PE 18:3_16:0

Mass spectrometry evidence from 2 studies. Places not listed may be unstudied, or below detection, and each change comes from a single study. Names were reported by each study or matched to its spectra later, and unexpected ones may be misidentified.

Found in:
- feces (Homo sapiens): 1 study
- mPDAC1 cells (Mus musculus): 1 study
- pancreatic cancer cells (Mus musculus): 1 study

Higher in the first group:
- mouse pancreatic ductal adenocarcinoma mPDAC1 cells cultured in RPMI; alpha-eleostearic acid (50 uM, 24 h) vs vehicle, in RPMI: 100-fold (n=3)
- mouse pancreatic ductal adenocarcinoma mPDAC1 cells cultured in tumor interstitial fluid medium (TIFM); alpha-eleostearic acid (50 uM, 24 h) vs vehicle, in TIFM: 1600-fold (n=3)
- mouse pancreatic ductal adenocarcinoma mPDAC1 cells cultured in TIFM supplemented with arginine (1.149 mM); alpha-eleostearic acid (50 uM, 24 h) vs vehicle, in TIFM plus arginine: 830-fold (n=3)
- mouse mPDAC1 pancreatic cancer cells cultured in TIFM (tumor interstitial fluid medium); tung oil-BSA vs fatty acid-free BSA, cells in TIFM: 270-fold (n=3)